# CFAP52 (Cilia- and flagella-associated protein 52), Homo sapiens [Q8N1V2]

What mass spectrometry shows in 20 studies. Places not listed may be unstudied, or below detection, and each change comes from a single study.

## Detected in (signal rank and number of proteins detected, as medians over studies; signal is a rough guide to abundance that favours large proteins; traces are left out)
• sperm; no. 530 of 2600 (9 studies, middle half 360 to 880)
• nasal epithelium ALI culture (Homo sapiens with Severe acute respiratory syndrome coronavirus 2); no. 700 of 4300 (1 study)
• nasal epithelium ALI culture; no. 700 of 4300 (1 study)
• small airway; no. 570 of 2600 (1 study)
• air-liquid interface bronchial epithelial cultures (Homo sapiens with Rhinovirus C); no. 780 of 1900 (1 study)
• honeycomb cyst airway; no. 1200 of 3500 (1 study)
• lung airway cells; no. 1000 of 1500 (1 study)
• sputum; no. 1200 of 2000 (1 study)
• choroid plexus organoids; no. 2100 of 6300 (1 study)
• bronchoalveolar lavage fluid; no. 1800 of 4600 (1 study)
• bronchial epithelial cells; no. 1700 of 3700 (1 study)
• testis; no. 3600 of 5700 (1 study)

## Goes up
• laser-microdissected epithelial cells from human fallopian tube lesions and high-grade serous carcinoma; invasive carcinoma vs FOXJ1-negative epithelium: 1.7x (n=6)
• human induced pluripotent stem cells 201B7 vs human dermal fibroblasts HDF1388 in culture; iPSC 201B7 vs parental dermal fibroblasts: quantified only in iPSC (n=3)

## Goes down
• laser-microdissected epithelial cells from human fallopian tube lesions and high-grade serous carcinoma; p53 signature vs FOXJ1-negative epithelium: 2.8x (n=5)

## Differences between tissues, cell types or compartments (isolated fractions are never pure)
• laser-microdissected epithelial cells from human fallopian tube lesions and high-grade serous carcinoma; FOXJ1-positive vs FOXJ1-negative epithelium: 3.4x higher (n=25)